**Short vancomycin exposure in vancomycin-intermediate Staphylococcus aureus JKD6008: proteome changes**

Cultures of the clinical VISA isolate JKD6008 were grown in Mueller-Hinton medium to mid-exponential phase. They were then either left untreated or given 8 µg/mL vancomycin for 30 minutes. Vancomycin binds the D-Ala-D-Ala ends of peptidoglycan precursors and blocks cell-wall synthesis, which triggers the VraSR-controlled cell-wall stress response in S. aureus. Whole-cell soluble proteins were compared by label-free mass spectrometry.

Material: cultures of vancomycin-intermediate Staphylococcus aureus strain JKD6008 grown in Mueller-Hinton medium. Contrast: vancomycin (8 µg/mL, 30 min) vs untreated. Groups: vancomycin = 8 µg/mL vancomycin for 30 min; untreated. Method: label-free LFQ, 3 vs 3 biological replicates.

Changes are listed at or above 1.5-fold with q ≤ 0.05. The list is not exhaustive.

Of 561 proteins compared, 14 were higher and 8 lower in “vancomycin” than in “untreated”.

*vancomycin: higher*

| gene name | description | factor | consistent replicates |
| --- | --- | --- | --- |
| uppP | Undecaprenyl-diphosphatase | 3.1x | 3/3 |
| prsA | Foldase protein PrsA | 2.7x | 3/3 |
| aroE | Shikimate dehydrogenase (NADP(+)) | 2.6x | 3/3 |
| vraR | Response regulator protein VraR | 2.4x | 3/3 |
| cysE | Serine acetyltransferase | 2x | 3/3 |
| SAV1615 | UPF0473 protein SAV1615 | 1.8x | 3/3 |
| msrA2 | Peptide methionine sulfoxide reductase MsrA 2 | 1.8x | 3/3 |
| msrB | Peptide methionine sulfoxide reductase MsrB | 1.7x | 3/3 |
| ribH | 6,7-dimethyl-8-ribityllumazine synthase | 1.7x | 3/3 |
| SAV0769 | Epimerase family protein SAV0769 | 1.6x | 3/3 |
| SAV1028 | Lipoate--protein ligase 1 | 1.6x | 3/3 |
| SAV0570 | 3-hexulose-6-phosphate synthase | 1.6x | 3/3 |
| MW1310 | Probable CtpA-like serine protease | 1.6x | 3/3 |
| ltaS | Lipoteichoic acid synthase | 1.5x | 3/3 |

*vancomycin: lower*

| symbol | description | factor | consistent replicates |
| --- | --- | --- | --- |
| hpt | Hypoxanthine-guanine phosphoribosyltransferase | 2.3x | 3/3 |
| rplW | Large ribosomal subunit protein uL23 | 2x | 3/3 |
| rpsI | Small ribosomal subunit protein uS9 | 1.8x | 3/3 |
| qoxB | Probable quinol oxidase subunit 1 | 1.8x | 3/3 |
| scdA | Iron-sulfur cluster repair protein ScdA | 1.7x | 3/3 |
| infB | Translation initiation factor IF-2 | 1.6x | 3/3 |
| traP | Signal transduction protein TRAP | 1.5x | 3/3 |

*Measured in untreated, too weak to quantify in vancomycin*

| gene | protein name | replicates detected |
| --- | --- | --- |
| isaA | Probable transglycosylase IsaA | 3/3 |

Several of the raised proteins belong to the cell-wall stress stimulon. These include the response regulator VraR, the foldase PrsA, the undecaprenyl-diphosphatase UppP that recycles the lipid carrier for peptidoglycan precursors, and the methionine sulfoxide reductases MsrA2 and MsrB. The changes are modest, as expected for a 30-minute exposure, and the lowered proteins include a few ribosomal proteins and the transglycosylase IsaA.